**Proteome changes in Escherichia coli secreting human growth hormone via the OmpA signal peptide (rows 1–256 of 513)**

Escherichia coli W3110 Δrha cells expressed human growth hormone fused to the OmpA signal peptide, which normally directs outer membrane protein A to the Sec translocon. Expression was induced with 50 µM rhamnose. The reference is empty-vector cells given 100 µM rhamnose, and both were harvested 16 hours after induction. SecA is the ATP-driven motor of the Sec translocon, LepB removes signal peptides, and YidC inserts membrane proteins.

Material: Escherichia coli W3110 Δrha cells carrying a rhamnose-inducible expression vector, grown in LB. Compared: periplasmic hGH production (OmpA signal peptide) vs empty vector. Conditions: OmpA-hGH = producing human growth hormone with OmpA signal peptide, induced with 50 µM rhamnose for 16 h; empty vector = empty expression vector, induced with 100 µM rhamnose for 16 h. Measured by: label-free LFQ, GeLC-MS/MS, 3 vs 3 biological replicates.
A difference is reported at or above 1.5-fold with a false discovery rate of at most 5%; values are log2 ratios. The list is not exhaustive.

Of 1189 proteins compared, 231 were higher and 282 lower in “OmpA-hGH” than in “empty vector”.

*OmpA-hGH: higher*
{"gene name": "pspA", "protein": "Phage shock protein A", "log2 ratio": "+8.7", "q": "7e-08"}
{"gene name": "pspB", "protein": "Phage shock protein B", "log2 ratio": "+6.7", "q": "6e-05"}
{"gene name": "treB", "protein": "PTS system trehalose-specific EIIBC component", "log2 ratio": "+3.1", "q": 0.001}
{"gene name": "lepB", "protein": "Signal peptidase I", "log2 ratio": "+3.1", "q": 0.0009}
{"gene name": "mlaF", "protein": "Intermembrane phospholipid transport system ATP-binding protein MlaF", "log2 ratio": "+2.2", "q": 0.001}
{"gene name": "rplT", "protein": "Large ribosomal subunit protein bL20", "log2 ratio": "+2.2", "q": 0.0008}
{"gene name": "yidC", "protein": "Membrane protein insertase YidC", "log2 ratio": "+1.9", "q": 0.001}
{"gene name": "corA", "protein": "Magnesium transport protein CorA", "log2 ratio": "+1.9", "q": 0.001}
{"gene name": "motB", "protein": "Motility protein B", "log2 ratio": "+1.8", "q": 0.002}
{"gene name": "hemY", "protein": "Protein HemY", "log2 ratio": "+1.8", "q": 0.0008}
{"gene name": "mrcA", "protein": "Penicillin-binding protein 1A", "log2 ratio": "+1.8", "q": 0.004}
{"gene name": "ndh", "protein": "Type II NADH:quinone oxidoreductase", "log2 ratio": "+1.7", "q": 0.02}
{"gene name": "motA", "protein": "Motility protein A", "log2 ratio": "+1.7", "q": 0.03}
{"gene name": "mtlA", "protein": "PTS system mannitol-specific EIICBA component", "log2 ratio": "+1.7", "q": 0.01}
{"gene name": "msbA", "protein": "ATP-dependent lipid A-core flippase", "log2 ratio": "+1.7", "q": 0.001}
{"gene name": "secD", "protein": "Protein translocase subunit SecD", "log2 ratio": "+1.7", "q": 0.0008}
{"gene name": "rimP", "protein": "Ribosome maturation factor RimP", "log2 ratio": "+1.7", "q": 0.005}
{"gene name": "psd", "protein": "Phosphatidylserine decarboxylase proenzyme", "log2 ratio": "+1.6", "q": 0.001}
{"gene name": "ycgR", "protein": "Flagellar brake protein YcgR", "log2 ratio": "+1.6", "q": 0.001}
{"gene name": "yebE", "protein": "Inner membrane protein YebE", "log2 ratio": "+1.6", "q": 0.0008}
{"gene name": "rplV", "protein": "Large ribosomal subunit protein uL22", "log2 ratio": "+1.6", "q": 0.0009}
{"gene name": "gatA", "protein": "PTS system galactitol-specific EIIA component", "log2 ratio": "+1.5", "q": 0.02}
{"gene name": "ybhA", "protein": "Pyridoxal phosphate phosphatase YbhA", "log2 ratio": "+1.5", "q": 0.005}
{"gene name": "cnu", "protein": "OriC-binding nucleoid-associated protein", "log2 ratio": "+1.5", "q": 0.005}
{"gene name": "metQ", "protein": "D-methionine-binding lipoprotein MetQ", "log2 ratio": "+1.5", "q": 0.001}
{"gene name": "secA", "protein": "Protein translocase subunit SecA", "log2 ratio": "+1.5", "q": 0.001}
{"gene name": "cysA", "protein": "Sulfate/thiosulfate import ATP-binding protein CysA", "log2 ratio": "+1.4", "q": 0.005}
{"gene name": "fliL", "protein": "Flagellar protein FliL", "log2 ratio": "+1.4", "q": 0.003}
{"gene name": "cydA", "protein": "Cytochrome bd-I ubiquinol oxidase subunit 1", "log2 ratio": "+1.4", "q": 0.003}
{"gene name": "pntA", "protein": "NAD(P) transhydrogenase subunit alpha", "log2 ratio": "+1.4", "q": 0.004}
{"gene name": "cysH", "protein": "Phosphoadenosine 5'-phosphosulfate reductase", "log2 ratio": "+1.4", "q": 0.002}
{"gene name": "rpsB", "protein": "Small ribosomal subunit protein uS2", "log2 ratio": "+1.4", "q": 0.003}
{"gene name": "ppa", "protein": "Inorganic pyrophosphatase", "log2 ratio": "+1.4", "q": 0.004}
{"gene name": "nuoE", "protein": "NADH-quinone oxidoreductase subunit E", "log2 ratio": "+1.4", "q": 0.03}
{"gene name": "rlmN", "protein": "Dual-specificity RNA methyltransferase RlmN", "log2 ratio": "+1.4", "q": 0.004}
{"gene name": "hpt", "protein": "Hypoxanthine phosphoribosyltransferase", "log2 ratio": "+1.4", "q": 0.04}
{"gene name": "yciT", "protein": "Uncharacterized HTH-type transcriptional regulator YciT", "log2 ratio": "+1.4", "q": 0.006}
{"gene name": "sohB", "protein": "Probable protease SohB", "log2 ratio": "+1.4", "q": 0.002}
{"gene name": "plsB", "protein": "Glycerol-3-phosphate acyltransferase", "log2 ratio": "+1.4", "q": 0.001}
{"gene name": "manZ", "protein": "PTS system mannose-specific EIID component", "log2 ratio": "+1.3", "q": 0.006}
{"gene name": "fadI", "protein": "3-ketoacyl-CoA thiolase FadI", "log2 ratio": "+1.3", "q": 0.003}
{"gene name": "atpF", "protein": "ATP synthase subunit b", "log2 ratio": "+1.3", "q": 0.007}
{"gene name": "fadE", "protein": "Acyl-coenzyme A dehydrogenase", "log2 ratio": "+1.3", "q": 0.02}
{"gene name": "flgG", "protein": "Flagellar basal-body rod protein FlgG", "log2 ratio": "+1.3", "q": 0.002}
{"gene name": "proV", "protein": "Glycine betaine/proline betaine transport system ATP-binding protein ProV", "log2 ratio": "+1.3", "q": 0.002}
{"gene name": "pldA", "protein": "Phospholipase A1", "log2 ratio": "+1.3", "q": 0.008}
{"gene name": "cpxR", "protein": "Transcriptional regulatory protein CpxR", "log2 ratio": "+1.3", "q": 0.01}
{"gene name": "oxyR", "protein": "DNA-binding transcriptional dual regulator OxyR", "log2 ratio": "+1.3", "q": 0.004}
{"gene name": "glnA", "protein": "Glutamine synthetase", "log2 ratio": "+1.3", "q": 0.001}
{"gene name": "lptB", "protein": "Lipopolysaccharide export system ATP-binding protein LptB", "log2 ratio": "+1.2", "q": 0.008}
{"gene name": "rdgC", "protein": "Recombination-associated protein RdgC", "log2 ratio": "+1.2", "q": 0.006}
{"gene name": "wzzB", "protein": "Chain length determinant protein", "log2 ratio": "+1.2", "q": 0.003}
{"gene name": "creA", "protein": "Protein CreA", "log2 ratio": "+1.2", "q": 0.007}
{"gene name": "tcyN", "protein": "L-cystine transport system ATP-binding protein TcyN", "log2 ratio": "+1.2", "q": 0.001}
{"gene name": "yjiA", "protein": "Zinc chaperone YjiA", "log2 ratio": "+1.2", "q": 0.008}
{"gene name": "ftsH", "protein": "ATP-dependent zinc metalloprotease FtsH", "log2 ratio": "+1.2", "q": 0.004}
{"gene name": "ompC", "protein": "Outer membrane porin C", "log2 ratio": "+1.2", "q": 0.004}
{"gene name": "rnpA", "protein": "Ribonuclease P protein component", "log2 ratio": "+1.2", "q": 0.02}
{"gene name": "sdhB", "protein": "Succinate dehydrogenase iron-sulfur subunit", "log2 ratio": "+1.2", "q": 0.005}
{"gene name": "rlmJ", "protein": "Ribosomal RNA large subunit methyltransferase J", "log2 ratio": "+1.2", "q": 0.004}
{"gene name": "rplE", "protein": "Large ribosomal subunit protein uL5", "log2 ratio": "+1.2", "q": 0.001}
{"gene name": "clpP", "protein": "ATP-dependent Clp protease proteolytic subunit", "log2 ratio": "+1.2", "q": 0.01}
{"gene name": "rplN", "protein": "Large ribosomal subunit protein uL14", "log2 ratio": "+1.2", "q": 0.009}
{"gene name": "wzyE", "protein": "Probable ECA polymerase", "log2 ratio": "+1.2", "q": 0.004}
{"gene name": "cheR", "protein": "Chemotaxis protein methyltransferase", "log2 ratio": "+1.2", "q": 0.01}
{"gene name": "rapZ", "protein": "RNase adapter protein RapZ", "log2 ratio": "+1.2", "q": 0.02}
{"gene name": "sdaB", "protein": "L-serine dehydratase 2", "log2 ratio": "+1.2", "q": 0.02}
{"gene name": "ybhG", "protein": "UPF0194 membrane protein YbhG", "log2 ratio": "+1.2", "q": 0.005}
{"gene name": "mlaD", "protein": "Intermembrane phospholipid transport system binding protein MlaD", "log2 ratio": "+1.1", "q": 0.006}
{"gene name": "yibN", "protein": "Uncharacterized protein YibN", "log2 ratio": "+1.1", "q": 0.006}
{"gene name": "rodZ", "protein": "Cytoskeleton protein RodZ", "log2 ratio": "+1.1", "q": 0.008}
{"gene name": "obgE", "protein": "GTPase ObgE/CgtA", "log2 ratio": "+1.1", "q": 0.004}

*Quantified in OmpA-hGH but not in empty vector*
{"symbol": "pspC", "name": "Phage shock protein C", "replicates detected": "3/3"}
{"symbol": "paaH", "name": "3-hydroxyadipyl-CoA dehydrogenase", "replicates detected": "3/3"}
{"symbol": "gatC", "name": "PTS system galactitol-specific EIIC component", "replicates detected": "3/3"}
{"symbol": "ratB", "name": "UPF0125 protein RatB", "replicates detected": "3/3"}
{"symbol": "cydB", "name": "Cytochrome bd-I ubiquinol oxidase subunit 2", "replicates detected": "3/3"}
{"symbol": "deaD", "name": "ATP-dependent RNA helicase DeaD", "replicates detected": "3/3"}
{"symbol": "flhA", "name": "Flagellar biosynthesis protein FlhA", "replicates detected": "3/3"}
{"symbol": "srlE", "name": "PTS system glucitol/sorbitol-specific EIIB component", "replicates detected": "3/3"}
{"symbol": "lolE", "name": "Lipoprotein-releasing system transmembrane protein LolE", "replicates detected": "3/3"}
{"symbol": "tcyL", "name": "L-cystine transport system permease protein TcyL", "replicates detected": "3/3"}
{"symbol": "yiaD", "name": "Probable lipoprotein YiaD", "replicates detected": "3/3"}
{"symbol": "mscM", "name": "Miniconductance mechanosensitive channel MscM", "replicates detected": "3/3"}
{"symbol": "aas", "name": "Bifunctional protein Aas", "replicates detected": "3/3"}
{"symbol": "iscR", "name": "HTH-type transcriptional regulator IscR", "replicates detected": "3/3"}
{"symbol": "tolQ", "name": "Tol-Pal system protein TolQ", "replicates detected": "3/3"}
{"symbol": "nuoJ", "name": "NADH-quinone oxidoreductase subunit J", "replicates detected": "3/3"}
{"symbol": "panD", "name": "Aspartate 1-decarboxylase", "replicates detected": "3/3"}
{"symbol": "rsmA", "name": "Ribosomal RNA small subunit methyltransferase A", "replicates detected": "3/3"}
{"symbol": "pyrD", "name": "Dihydroorotate dehydrogenase (quinone)", "replicates detected": "3/3"}
{"symbol": "cyoB", "name": "Cytochrome bo(3) ubiquinol oxidase subunit 1", "replicates detected": "3/3"}
{"symbol": "yqaB", "name": "Fructose-1-phosphate phosphatase YqaB", "replicates detected": "3/3"}
{"symbol": "acrB", "name": "Multidrug efflux pump subunit AcrB", "replicates detected": "3/3"}
{"symbol": "tehB", "name": "Tellurite methyltransferase", "replicates detected": "3/3"}
{"symbol": "ubiX", "name": "Flavin prenyltransferase UbiX", "replicates detected": "3/3"}
{"symbol": "glnP", "name": "Glutamine transport system permease protein GlnP", "replicates detected": "3/3"}
{"symbol": "pstB", "name": "Phosphate import ATP-binding protein PstB", "replicates detected": "3/3"}
{"symbol": "ycfH", "name": "Uncharacterized metal-dependent hydrolase YcfH", "replicates detected": "3/3"}
{"symbol": "thiD", "name": "Hydroxymethylpyrimidine/phosphomethylpyrimidine kinase", "replicates detected": "3/3"}
{"symbol": "fliZ", "name": "Regulator of sigma S factor FliZ", "replicates detected": "3/3"}
{"symbol": "zntA", "name": "Zinc/cadmium/lead-transporting P-type ATPase", "replicates detected": "3/3"}
{"symbol": "flgC", "name": "Flagellar basal-body rod protein FlgC", "replicates detected": "3/3"}
{"symbol": "ispH", "name": "4-hydroxy-3-methylbut-2-enyl diphosphate reductase", "replicates detected": "3/3"}
{"symbol": "flgI", "name": "Flagellar P-ring protein", "replicates detected": "3/3"}
{"symbol": "speD", "name": "S-adenosylmethionine decarboxylase proenzyme", "replicates detected": "3/3"}
{"symbol": "rimJ", "name": "[Ribosomal protein uS5]-alanine N-acetyltransferase", "replicates detected": "3/3"}
{"symbol": "hisP", "name": "Histidine/lysine/arginine/ornithine transport ATP-binding protein HisP", "replicates detected": "3/3"}
{"symbol": "lptC", "name": "Lipopolysaccharide export system protein LptC", "replicates detected": "3/3"}
{"symbol": "secE", "name": "Protein translocase subunit SecE", "replicates detected": "3/3"}
{"symbol": "galK", "name": "Galactokinase", "replicates detected": "3/3"}
{"symbol": "ubiB", "name": "Probable protein kinase UbiB", "replicates detected": "3/3"}

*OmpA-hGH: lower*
{"gene": "argT", "protein": "Lysine/arginine/ornithine-binding periplasmic protein", "log2 ratio": -4.4, "q": "4e-05"}
{"gene": "manA", "protein": "Mannose-6-phosphate isomerase", "log2 ratio": -3.9, "q": 0.001}
{"gene": "mglB", "protein": "D-galactose/methyl-galactoside binding periplasmic protein MglB", "log2 ratio": -3.8, "q": 0.001}
{"gene": "agp", "protein": "Glucose-1-phosphatase", "log2 ratio": -3.5, "q": 0.0005}
{"gene": "gcvH", "protein": "Glycine cleavage system H protein", "log2 ratio": -3.5, "q": 0.003}
{"gene": "yahK", "protein": "Aldehyde reductase YahK", "log2 ratio": -3.4, "q": 0.0003}
{"gene": "trxA", "protein": "Thioredoxin 1", "log2 ratio": -3.4, "q": 0.001}
{"gene": "glnH", "protein": "Glutamine-binding periplasmic protein", "log2 ratio": -3.3, "q": 0.0002}
{"gene": "gltI", "protein": "Glutamate/aspartate import solute-binding protein", "log2 ratio": -3.3, "q": 0.0008}
{"gene": "sodA", "protein": "Superoxide dismutase [Mn]", "log2 ratio": -3.1, "q": 0.005}
{"gene": "rbsB", "protein": "Ribose import binding protein RbsB", "log2 ratio": -3.1, "q": 0.0009}
{"gene": "tcyJ", "protein": "L-cystine-binding protein TcyJ", "log2 ratio": -3.1, "q": 0.0008}
{"gene": "prpC", "protein": "2-methylcitrate synthase", "log2 ratio": -3.0, "q": 0.0009}
{"gene": "potD", "protein": "Spermidine/putrescine-binding periplasmic protein", "log2 ratio": -2.9, "q": 0.0008}
{"gene": "deoB", "protein": "Phosphopentomutase", "log2 ratio": -2.8, "q": 0.0008}
{"gene": "dppA", "protein": "Dipeptide-binding protein", "log2 ratio": -2.8, "q": 0.002}
{"gene": "rpmA", "protein": "Large ribosomal subunit protein bL27", "log2 ratio": -2.8, "q": 0.0003}
{"gene": "wrbA", "protein": "NAD(P)H dehydrogenase (quinone)", "log2 ratio": -2.7, "q": 0.0008}
{"gene": "narL", "protein": "Nitrate/nitrite response regulator protein NarL", "log2 ratio": -2.7, "q": 0.003}
{"gene": "osmC", "protein": "Peroxiredoxin OsmC", "log2 ratio": -2.6, "q": 0.002}
{"gene": "ridA", "protein": "2-iminobutanoate/2-iminopropanoate deaminase", "log2 ratio": -2.6, "q": 0.02}
{"gene": "fliA", "protein": "RNA polymerase sigma factor FliA", "log2 ratio": -2.5, "q": 0.0009}
{"gene": "uspA", "protein": "Universal stress protein A", "log2 ratio": -2.4, "q": 0.005}
{"gene": "ybeL", "protein": "Uncharacterized protein YbeL", "log2 ratio": -2.4, "q": 0.001}
{"gene": "gloC", "protein": "Hydroxyacylglutathione hydrolase GloC", "log2 ratio": -2.4, "q": 0.0004}
{"gene": "nadC", "protein": "Nicotinate-nucleotide pyrophosphorylase [carboxylating]", "log2 ratio": -2.3, "q": 0.03}
{"gene": "deoC", "protein": "Deoxyribose-phosphate aldolase", "log2 ratio": -2.3, "q": 0.0008}
{"gene": "gsiB", "protein": "Glutathione-binding protein GsiB", "log2 ratio": -2.3, "q": 0.001}
{"gene": "adk", "protein": "Adenylate kinase", "log2 ratio": -2.2, "q": 0.006}
{"gene": "ygeY", "protein": "Uncharacterized protein YgeY", "log2 ratio": -2.2, "q": 0.007}
{"gene": "malE", "protein": "Maltose/maltodextrin-binding periplasmic protein", "log2 ratio": -2.1, "q": 0.001}
{"gene": "talA", "protein": "Transaldolase A", "log2 ratio": -2.1, "q": 0.001}
{"gene": "astC", "protein": "Succinylornithine transaminase", "log2 ratio": -2.1, "q": 0.0008}
{"gene": "tpx", "protein": "Thiol peroxidase", "log2 ratio": -2.1, "q": 0.005}
{"gene": "pgl", "protein": "6-phosphogluconolactonase", "log2 ratio": -2.1, "q": 0.0009}
{"gene": "tktB", "protein": "Transketolase 2", "log2 ratio": -2.0, "q": 0.0005}
{"gene": "fldA", "protein": "Flavodoxin 1", "log2 ratio": -2.0, "q": 0.002}
{"gene": "frr", "protein": "Ribosome-recycling factor", "log2 ratio": -2.0, "q": 0.008}
{"gene": "elaB", "protein": "Protein ElaB", "log2 ratio": -1.9, "q": 0.008}
{"gene": "rcsC", "protein": "Sensor histidine kinase RcsC", "log2 ratio": -1.9, "q": 0.002}
{"gene": "ygdI", "protein": "Uncharacterized lipoprotein YgdI", "log2 ratio": -1.9, "q": 0.0008}
{"gene": "rpsU", "protein": "Small ribosomal subunit protein bS21", "log2 ratio": -1.9, "q": 0.0008}
{"gene": "mtfA", "protein": "Mlc titration factor A", "log2 ratio": -1.9, "q": 0.0008}
{"gene": "fabD", "protein": "Malonyl CoA-acyl carrier protein transacylase", "log2 ratio": -1.9, "q": 0.002}
{"gene": "fliC", "protein": "Flagellin", "log2 ratio": -1.8, "q": 0.02}
{"gene": "uvrB", "protein": "UvrABC system protein B", "log2 ratio": -1.8, "q": 0.0008}
{"gene": "rhaS", "protein": "HTH-type transcriptional activator RhaS", "log2 ratio": -1.8, "q": 0.002}
{"gene": "hemC", "protein": "Porphobilinogen deaminase", "log2 ratio": -1.8, "q": 0.01}
{"gene": "gshA", "protein": "Glutamate--cysteine ligase", "log2 ratio": -1.8, "q": 0.005}
{"gene": "crr", "protein": "PTS system glucose-specific EIIA component", "log2 ratio": -1.8, "q": 0.001}
{"gene": "rbsK", "protein": "Ribokinase", "log2 ratio": -1.7, "q": 0.006}
{"gene": "yebC", "protein": "Probable transcriptional regulatory protein YebC", "log2 ratio": -1.7, "q": 0.01}
{"gene": "sseA", "protein": "3-mercaptopyruvate sulfurtransferase", "log2 ratio": -1.7, "q": 0.003}
{"gene": "mtnN", "protein": "5'-methylthioadenosine/S-adenosylhomocysteine nucleosidase", "log2 ratio": -1.7, "q": 0.004}
{"gene": "efp", "protein": "Elongation factor P", "log2 ratio": -1.7, "q": 0.001}
{"gene": "mlc", "protein": "DNA-binding transcriptional repressor Mlc", "log2 ratio": -1.7, "q": 0.0008}
{"gene": "astB", "protein": "N-succinylarginine dihydrolase", "log2 ratio": -1.6, "q": 0.001}
{"gene": "erpA", "protein": "Iron-sulfur cluster insertion protein ErpA", "log2 ratio": -1.6, "q": 0.006}
{"gene": "aceB", "protein": "Malate synthase A", "log2 ratio": -1.6, "q": 0.01}
{"gene": "lplA", "protein": "Lipoate-protein ligase A", "log2 ratio": -1.6, "q": 0.002}
{"gene": "slyA", "protein": "Transcriptional regulator SlyA", "log2 ratio": -1.6, "q": 0.0009}
{"gene": "yeaG", "protein": "Serine/threonine kinase YeaG", "log2 ratio": -1.6, "q": 0.0009}
{"gene": "aldB", "protein": "Aldehyde dehydrogenase B", "log2 ratio": -1.6, "q": 0.002}
{"gene": "dksA", "protein": "RNA polymerase-binding transcription factor DksA", "log2 ratio": -1.6, "q": 0.01}
{"gene": "rpmC", "protein": "Large ribosomal subunit protein uL29", "log2 ratio": -1.5, "q": 0.008}
{"gene": "rpsT", "protein": "Small ribosomal subunit protein bS20", "log2 ratio": -1.5, "q": 0.0009}
{"gene": "ygeW", "protein": "Putative carbamoyltransferase YgeW", "log2 ratio": -1.5, "q": 0.002}
{"gene": "malM", "protein": "Maltose operon periplasmic protein", "log2 ratio": -1.5, "q": 0.001}
{"gene": "slyD", "protein": "FKBP-type peptidyl-prolyl cis-trans isomerase SlyD", "log2 ratio": -1.5, "q": 0.001}
{"gene": "fdhE", "protein": "Protein FdhE", "log2 ratio": -1.5, "q": 0.003}
{"gene": "uxuA", "protein": "Mannonate dehydratase", "log2 ratio": -1.5, "q": 0.002}
{"gene": "glcB", "protein": "Malate synthase G", "log2 ratio": -1.5, "q": 0.01}

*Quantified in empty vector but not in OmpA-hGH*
{"gene name": "yggL", "description": "Uncharacterized protein YggL", "replicates detected": "3/3"}
{"gene name": "rhaR", "description": "HTH-type transcriptional activator RhaR", "replicates detected": "3/3"}
{"gene name": "cysP", "description": "Thiosulfate-binding protein", "replicates detected": "3/3"}
{"gene name": "aes", "description": "Acetyl esterase", "replicates detected": "3/3"}
{"gene name": "grxB", "description": "Glutaredoxin 2", "replicates detected": "3/3"}
{"gene name": "ydcS", "description": "Bifunctional polyhydroxybutyrate synthase / ABC transporter periplasmic binding protein", "replicates detected": "3/3"}
{"gene name": "curA", "description": "NADPH-dependent curcumin reductase", "replicates detected": "3/3"}
{"gene name": "ybhS", "description": "Probable multidrug ABC transporter permease YbhS", "replicates detected": "3/3"}
{"gene name": "rpmE", "description": "Large ribosomal subunit protein bL31", "replicates detected": "3/3"}
{"gene name": "argH", "description": "Argininosuccinate lyase", "replicates detected": "3/3"}
{"gene name": "ygiN", "description": "Probable quinol monooxygenase YgiN", "replicates detected": "3/3"}
{"gene name": "modA", "description": "Molybdate-binding protein ModA", "replicates detected": "3/3"}
{"gene name": "xdhB", "description": "Putative xanthine dehydrogenase FAD-binding subunit XdhB", "replicates detected": "3/3"}
{"gene name": "hisJ", "description": "Histidine-binding periplasmic protein", "replicates detected": "3/3"}
{"gene name": "ytfQ", "description": "Galactofuranose-binding protein YtfQ", "replicates detected": "3/3"}
{"gene name": "yegP", "description": "UPF0339 protein YegP", "replicates detected": "3/3"}
{"gene name": "ugpB", "description": "sn-glycerol-3-phosphate-binding periplasmic protein UgpB", "replicates detected": "3/3"}
{"gene name": "hmp", "description": "Flavohemoprotein", "replicates detected": "3/3"}
{"gene name": "jayE", "description": "Putative protein JayE", "replicates detected": "3/3"}
{"gene name": "tolB", "description": "Tol-Pal system protein TolB", "replicates detected": "3/3"}
{"gene name": "rlmF", "description": "Ribosomal RNA large subunit methyltransferase F", "replicates detected": "3/3"}
{"gene name": "yjaG", "description": "Uncharacterized protein YjaG", "replicates detected": "3/3"}
{"gene name": "yeeN", "description": "Probable transcriptional regulatory protein YeeN", "replicates detected": "3/3"}
{"gene name": "osmY", "description": "Osmotically-inducible protein Y", "replicates detected": "3/3"}
{"gene name": "mmuM", "description": "Homocysteine S-methyltransferase", "replicates detected": "3/3"}
{"gene name": "hdfR", "description": "HTH-type transcriptional regulator HdfR", "replicates detected": "3/3"}
{"gene name": "dut", "description": "Deoxyuridine 5'-triphosphate nucleotidohydrolase", "replicates detected": "3/3"}
{"gene name": "ydcJ", "description": "2-oxoadipate dioxygenase/decarboxylase", "replicates detected": "3/3"}
{"gene name": "araF", "description": "L-arabinose-binding periplasmic protein", "replicates detected": "3/3"}
{"gene name": "aroD", "description": "3-dehydroquinate dehydratase", "replicates detected": "3/3"}
{"gene name": "artI", "description": "Putative ABC transporter arginine-binding protein 2", "replicates detected": "3/3"}
{"gene name": "mak", "description": "Fructokinase", "replicates detected": "3/3"}
{"gene name": "fpr", "description": "Flavodoxin/ferredoxin--NADP reductase", "replicates detected": "3/3"}
{"gene name": "narZ", "description": "Respiratory nitrate reductase 2 alpha chain", "replicates detected": "3/3"}
{"gene name": "yhhT", "description": "Putative transport protein YhhT", "replicates detected": "3/3"}
{"gene name": "hxpB", "description": "Hexitol phosphatase B", "replicates detected": "3/3"}
{"gene name": "astE", "description": "Succinylglutamate desuccinylase", "replicates detected": "3/3"}
{"gene name": "znuA", "description": "High-affinity zinc uptake system protein ZnuA", "replicates detected": "3/3"}
{"gene name": "hinT", "description": "Purine nucleoside phosphoramidase", "replicates detected": "3/3"}
{"gene name": "ydcF", "description": "Protein YdcF", "replicates detected": "3/3"}
{"gene name": "ygdG", "description": "Flap endonuclease Xni", "replicates detected": "3/3"}
{"gene name": "sbp", "description": "Sulfate-binding protein", "replicates detected": "3/3"}
{"gene name": "yeiE", "description": "Uncharacterized HTH-type transcriptional regulator YeiE", "replicates detected": "3/3"}
{"gene name": "yrfF", "description": "Putative membrane protein IgaA homolog", "replicates detected": "3/3"}
{"gene name": "yghA", "description": "Uncharacterized oxidoreductase YghA", "replicates detected": "3/3"}
{"gene name": "yhjG", "description": "AsmA family protein YhjG", "replicates detected": "3/3"}
{"gene name": "xylF", "description": "D-xylose-binding periplasmic protein", "replicates detected": "3/3"}
{"gene name": "ydhR", "description": "Putative monooxygenase YdhR", "replicates detected": "3/3"}
{"gene name": "serB", "description": "Phosphoserine phosphatase", "replicates detected": "3/3"}
{"gene name": "cutC", "description": "PF03932 family protein CutC", "replicates detected": "3/3"}
{"gene name": "ldcA", "description": "Murein tetrapeptide carboxypeptidase", "replicates detected": "3/3"}
{"gene name": "ygiS", "description": "Probable deoxycholate-binding periplasmic protein YgiS", "replicates detected": "3/3"}
{"gene name": "ppnP", "description": "Pyrimidine/purine nucleoside phosphorylase", "replicates detected": "3/3"}
{"gene name": "yehS", "description": "Uncharacterized protein YehS", "replicates detected": "3/3"}
{"gene name": "metB", "description": "Cystathionine gamma-synthase", "replicates detected": "3/3"}
{"gene name": "pstS", "description": "Phosphate-binding protein PstS", "replicates detected": "3/3"}
{"gene name": "eptB", "description": "Kdo(2)-lipid A phosphoethanolamine 7''-transferase", "replicates detected": "3/3"}
{"gene name": "mutL", "description": "DNA mismatch repair protein MutL", "replicates detected": "3/3"}
{"gene name": "dapF", "description": "Diaminopimelate epimerase", "replicates detected": "3/3"}
{"gene name": "entF", "description": "Enterobactin synthase component F", "replicates detected": "3/3"}
{"gene name": "ilvN", "description": "Acetolactate synthase isozyme 1 small subunit", "replicates detected": "3/3"}
{"gene name": "ygeR", "description": "Uncharacterized lipoprotein YgeR", "replicates detected": "3/3"}
{"gene name": "miaA", "description": "tRNA dimethylallyltransferase", "replicates detected": "3/3"}
{"gene name": "zntR", "description": "HTH-type transcriptional regulator ZntR", "replicates detected": "3/3"}
{"gene name": "fkpB", "description": "FKBP-type 16 kDa peptidyl-prolyl cis-trans isomerase", "replicates detected": "3/3"}
{"gene name": "ycjG", "description": "L-Ala-D/L-Glu epimerase", "replicates detected": "3/3"}
{"gene name": "sapA", "description": "Probable ABC transporter periplasmic-binding protein SapA", "replicates detected": "3/3"}
{"gene name": "dmlA", "description": "D-malate dehydrogenase [decarboxylating]", "replicates detected": "3/3"}
{"gene name": "waaG", "description": "Lipopolysaccharide glucosyltransferase WaaG", "replicates detected": "3/3"}
{"gene name": "ypfJ", "description": "Uncharacterized protein YpfJ", "replicates detected": "3/3"}
{"gene name": "lsrK", "description": "Autoinducer-2 kinase", "replicates detected": "3/3"}
{"gene name": "xdhA", "description": "Putative xanthine dehydrogenase molybdenum-binding subunit XdhA", "replicates detected": "3/3"}

Several parts of the protein export machinery rise together: SecA, SecD, LepB and YidC. The phage shock proteins PspA, PspB and PspC, markers of inner-membrane stress, increase most strongly. Periplasmic binding proteins such as ArgT, MglB, GlnH, GltI, RbsB and TcyJ drop several-fold.